UPF0235 protein At5g63440 (At5g63440), Arabidopsis thaliana

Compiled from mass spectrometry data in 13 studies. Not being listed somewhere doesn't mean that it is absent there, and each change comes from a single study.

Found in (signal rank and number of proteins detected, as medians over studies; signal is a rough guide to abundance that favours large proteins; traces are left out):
root [rank 2700 of 7600 (3 studies, 230 to 3800)]
seed [rank 3300 of 7800 (1 study)]
seedling [rank 3000 of 6000 (6 studies, 1900 to 4300)]
whole plant [rank 6600 of 10000 (1 study)]

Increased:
leaves of 28-day-old Arabidopsis thaliana plants | pNHP2 line vs wild type | quantified only in pNHP2 (n=3)

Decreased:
Arabidopsis thaliana plants | nitrogen starvation vs control with nitrogen, in atg7 knockout | 2.2× (n=4)
Arabidopsis thaliana plants | nitrogen starvation vs control with nitrogen, in atg8 nine-gene mutant | 2.4× (n=4)